== NP_001161122.1 (S-adenosylmethionine synthase), Sus scrofa ==

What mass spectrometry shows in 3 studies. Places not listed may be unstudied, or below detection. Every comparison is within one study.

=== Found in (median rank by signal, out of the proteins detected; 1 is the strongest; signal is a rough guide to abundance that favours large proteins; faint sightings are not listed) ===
- muscle satellite cells — rank 790 of 2700 (1 study)
- skeletal muscle (thigh) — rank 1000 of 1700 (1 study)
- skeletal muscle — rank 1100 of 2100 (1 study)
- skeletal muscle (upper arm) — rank 1000 of 1600 (1 study)
- heart — rank 1200 of 1700 (1 study)

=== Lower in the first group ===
- satellite cells isolated from skeletal muscle of 3-day-old pigs and expanded in culture; differentiated vs proliferating, DMD: 1.7x (n=4)